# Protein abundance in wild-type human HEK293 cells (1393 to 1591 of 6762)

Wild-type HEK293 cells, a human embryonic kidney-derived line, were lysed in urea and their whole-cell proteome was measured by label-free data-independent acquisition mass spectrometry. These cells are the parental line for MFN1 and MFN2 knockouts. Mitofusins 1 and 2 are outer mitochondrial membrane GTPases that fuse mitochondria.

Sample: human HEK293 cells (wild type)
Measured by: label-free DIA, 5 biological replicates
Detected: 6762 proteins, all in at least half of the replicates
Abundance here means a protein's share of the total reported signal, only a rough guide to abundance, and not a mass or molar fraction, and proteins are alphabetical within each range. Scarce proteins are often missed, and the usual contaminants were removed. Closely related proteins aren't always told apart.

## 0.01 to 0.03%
L-aminoadipate-semialdehyde dehydrogenase-phosphopantetheinyl transferase (AASDHPPT); Acetyl-coenzyme A synthetase 2-like, mitochondrial (ACSS1); Actin, gamma-enteric smooth muscle (ACTG2); Alpha-adducin (ADD1); Adenosylhomocysteinase 3 (AHCYL2); A-kinase anchor protein 1, mitochondrial (AKAP1); Aflatoxin B1 aldehyde reductase member 2 (AKR7A2); MICOS complex subunit MIC26 (APOO); cAMP-regulated phosphoprotein 19 (ARPP19); Argininosuccinate synthase (ASS1); Outer mitochondrial transmembrane helix translocase (ATAD1); BPTF-associated chromatin complex component 1 (BACC1); Apoptosis regulator BAX (BAX); 2-oxoisovalerate dehydrogenase subunit alpha, mitochondrial (BCKDHA); Bromodomain-containing protein 4 (BRD4); eIF5-mimic protein 2 (BZW1); CD2-associated protein (CD2AP); Parafibromin (CDC73); Ceramide synthase 6 (CERS6); Anamorsin (CIAPIN1).
Clustered mitochondria protein homolog (CLUH); Calponin-3 (CNN3); 2',3'-cyclic-nucleotide 3'-phosphodiesterase (CNP); COP9 signalosome complex subunit 2 (COPS2); COP9 signalosome complex subunit 4 (COPS4); Carboxypeptidase D (CPD); Cleavage and polyadenylation specificity factor subunit 3 (CPSF3); Cellular retinoic acid-binding protein 2 (CRABP2); Cytochrome b5 (CYB5A); Cytoplasmic FMR1-interacting protein 1 (CYFIP1); DDB1- and CUL4-associated factor 7 (DCAF7); Density-regulated protein (DENR); Dehydrogenase/reductase SDR family member 7B (DHRS7B); Diablo IAP-binding mitochondrial protein (DIABLO); DnaJ homolog subfamily B member 6 (DNAJB6); Enoyl-CoA delta isomerase 2 (ECI2); Eukaryotic translation initiation factor 2 subunit 2 (EIF2S2); Elongin-B (ELOB); Band 4.1-like protein 3 (EPB41L3); General transcription and DNA repair factor IIH helicase subunit XPD (ERCC2).
Endoplasmic reticulum metallopeptidase 1 (ERMP1); ESF1 homolog (ESF1); Exosome complex component RRP46 (EXOSC5); NADPH:adrenodoxin oxidoreductase, mitochondrial (FDXR); GTPase-activating protein and VPS9 domain-containing protein 1 (GAPVD1); Glutamate--cysteine ligase regulatory subunit (GCLM); Elongation factor G, mitochondrial (GFM1); Glycerol kinase (GK); Heme-binding protein 1 (HEBP1); Beta-hexosaminidase subunit beta (HEXB); 3-hydroxyisobutyrate dehydrogenase, mitochondrial (HIBADH); Non-histone chromosomal protein HMG-17 (HMGN2); Isopentenyl-diphosphate Delta-isomerase 1 (IDI1); Immunity-related GTPase family Q protein (IRGQ); BTB/POZ domain-containing protein KCTD12 (KCTD12); KIF-binding protein (KIFBP); Kinesin light chain 2 (KLC2); Importin subunit alpha-3 (KPNA4); Protein KRI1 homolog (KRI1); Ragulator complex protein LAMTOR5 (LAMTOR5).
Ribosomal biogenesis protein LAS1L (LAS1L); LIM domain and actin-binding protein 1 (LIMA1); Protein lin-7 homolog C (LIN7C); Lipopolysaccharide-responsive and beige-like anchor protein (LRBA); Leucine-rich repeat-containing protein 40 (LRRC40); Protein LSM14 homolog A (LSM14A); Cell growth-regulating nucleolar protein (LYAR); Core histone macro-H2A.2 (MACROH2A2); Mesencephalic astrocyte-derived neurotrophic factor (MANF); Microtubule-associated protein 4 (MAP4); Mitogen-activated protein kinase 14 (MAPK14); Mitochondrial antiviral-signaling protein (MAVS); NADP-dependent malic enzyme (ME1); Mediator of RNA polymerase II transcription subunit 16 (MED16); Protein MIX23 (MIX23); MOB kinase activator 1B (MOB1B/MOB1A); Helicase MOV-10 (MOV10); Mannose-6-phosphate isomerase (MPI); Myelin protein zero-like protein 1 (MPZL1); Large ribosomal subunit protein uL15m (MRPL15).
Large ribosomal subunit protein uL18m (MRPL18); Large ribosomal subunit protein bL19m (MRPL19); Large ribosomal subunit protein uL22m (MRPL22); Large ribosomal subunit protein uL24m (MRPL24); Large ribosomal subunit protein mL39 (MRPL39); Large ribosomal subunit protein mL41 (MRPL41); Small ribosomal subunit protein uS12m (MRPS12); Small ribosomal subunit protein bS16m (MRPS16); Small ribosomal subunit protein mS27 (MRPS27); Small ribosomal subunit protein mS34 (MRPS34); S-methyl-5'-thioadenosine phosphorylase (MTAP); Protein LYRIC (MTDH); Myelin expression factor 2 (MYEF2); Unconventional myosin-Ic (MYO1C); N-alpha-acetyltransferase 10 (NAA10); NEDD8-activating enzyme E1 regulatory subunit (NAE1); Nuclear cap-binding protein subunit 1 (NCBP1); Nuclear receptor coactivator 5 (NCOA5); Protein NDRG3 (NDRG3); NADH dehydrogenase [ubiquinone] 1 alpha subcomplex subunit 2 (NDUFA2).
NADH dehydrogenase [ubiquinone] 1 beta subcomplex subunit 1 (NDUFB1); NADH dehydrogenase [ubiquinone] 1 beta subcomplex subunit 10 (NDUFB10); Na(+)/H(+) exchange regulatory cofactor NHE-RF1 (NHERF1); Protein NipSnap homolog 1 (NIPSNAP1); NAD(P) transhydrogenase, mitochondrial (NNT); Nucleolar protein 16 (NOP16); Vesicle-fusing ATPase (NSF); NudC domain-containing protein 2 (NUDCD2); Nucleoporin NUP188 (NUP188); Nuclear pore complex protein Nup214 (NUP214); Nuclear pore complex protein Nup50 (NUP50); Nucleoporin p54 (NUP54); Nuclear pore glycoprotein p62 (NUP62); Nuclear pore complex protein Nup88 (NUP88); Nuclear valosin-containing protein-like (NVL); OCIA domain-containing protein 1 (OCIAD1); Succinyl-CoA:3-ketoacid coenzyme A transferase 1, mitochondrial (OXCT1); RNA polymerase II-associated factor 1 homolog (PAF1); Platelet-activating factor acetylhydrolase IB subunit beta (PAFAH1B1); Pericentriolar material 1 protein (PCM1).
28 kDa heat- and acid-stable phosphoprotein (PDAP1); Programmed cell death protein 6 (PDCD6); PHD finger protein 6 (PHF6); Phosphatidylinositol 4-phosphate 3-kinase C2 domain-containing subunit alpha (PIK3C2A); Procollagen-lysine,2-oxoglutarate 5-dioxygenase 1 (PLOD1); DNA polymerase alpha catalytic subunit (POLA1); DNA-directed RNA polymerase I subunit RPA34 (POLR1G); DNA-directed RNA polymerases I, II, and III subunit RPABC3 (POLR2H); Phosphopantothenate--cysteine ligase (PPCS); RING-type E3 ubiquitin-protein ligase PPIL2 (PPIL2); Protein phosphatase 1 regulatory subunit 14B (PPP1R14B); Protein phosphatase 3 catalytic subunit alpha (PPP3CA); Serine/threonine-protein phosphatase 6 catalytic subunit (PPP6C); Peptidylprolyl isomerase domain and WD repeat-containing protein 1 (PPWD1); PRA1 family protein 2 (PRAF2); cAMP-dependent protein kinase type II-alpha regulatory subunit (PRKAR2A); Endothelial protein C receptor (PROCR); U4/U6 small nuclear ribonucleoprotein Prp31 (PRPF31); Pre-mRNA-splicing factor 38A (PRPF38A); Proteasome inhibitor PI31 subunit (PSMF1).
Tyrosine-protein phosphatase non-receptor type 1 (PTPN1); Queuine tRNA-ribosyltransferase catalytic subunit 1 (QTRT1); Ras-related protein Rab-1B (RAB1B); Rab-like protein 3 (RABL3); Ras-related protein Ral-A (RALA); Pre-mRNA-splicing factor RBM22 (RBM22); RNA-binding protein 42 (RBM42); RCC1-like G exchanging factor-like protein (RCC1L); RNA 3'-terminal phosphate cyclase-like protein (RCL1); Reticulocalbin-2 (RCN2); Replication factor C subunit 4 (RFC4); E3 ubiquitin-protein ligase RING2 (RNF2); E3 ubiquitin-protein ligase BRE1A (RNF20); Ribosomal protein S6 kinase alpha-3 (RPS6KA3); RRP15-like protein (RRP15); U3 small nucleolar RNA-interacting protein 2 (RRP9); Reticulon-4 (RTN4); Phosphatidylinositol-3-phosphatase SAC1 (SACM1L); Sex comb on midleg-like protein 2 (SCML2); Translocation protein SEC63 homolog (SEC63).
Nucleoporin SEH1 (SEH1L); Paired amphipathic helix protein Sin3a (SIN3A); Superkiller complex protein 2 (SKIC2); Monocarboxylate transporter 1 (SLC16A1); High affinity cationic amino acid transporter 1 (SLC7A1); Mothers against decapentaplegic homolog 5 (SMAD5); SWI/SNF-related matrix-associated actin-dependent regulator of chromatin subfamily E member 1 (SMARCE1); U2 small nuclear ribonucleoprotein B'' (SNRPB2); SNW domain-containing protein 1 (SNW1); Sorting nexin-3 (SNX3); Signal peptidase complex subunit 3 (SPCS3); Cohesin subunit SA-2 (STAG2); Dolichyl-diphosphooligosaccharide--protein glycosyltransferase subunit STT3B (STT3B); Protein SGT1 homolog (SUGT1); Sulfotransferase 1A1 (SULT1A1); Transcription elongation factor SPT6 (SUPT6H); Threonine--tRNA ligase, mitochondrial (TARS2); Protein THEM6 (THEM6); THO complex subunit 2 (THOC2); Mitochondrial import receptor subunit TOM20 homolog (TOMM20).
Mitochondrial import receptor subunit TOM70 (TOMM70); Torsin-1A-interacting protein 1 (TOR1AIP1); tRNA methyltransferase 10 homolog C (TRMT10C); Translin (TSN); Thioredoxin reductase 1, cytoplasmic (TXNRD1); UDP-N-acetylhexosamine pyrophosphorylase (UAP1); Ubiquitin-conjugating enzyme E2 E1 (UBE2E1); Ubiquitin-conjugating enzyme E2 T (UBE2T); UBX domain-containing protein 1 (UBXN1); Ubiquitin carboxyl-terminal hydrolase isozyme L5 (UCHL5); Ubiquitin recognition factor in ER-associated degradation protein 1 (UFD1); Cytochrome b-c1 complex subunit 8 (UQCRQ); Uroporphyrinogen decarboxylase (UROD); Ubiquitin carboxyl-terminal hydrolase 10 (USP10); WW domain-binding protein 11 (WBP11); WD repeat-containing protein 74 (WDR74); Pre-mRNA-splicing regulator WTAP (WTAP); Zinc finger CCCH domain-containing protein 18 (ZC3H18); Zinc finger protein 706 (ZNF706).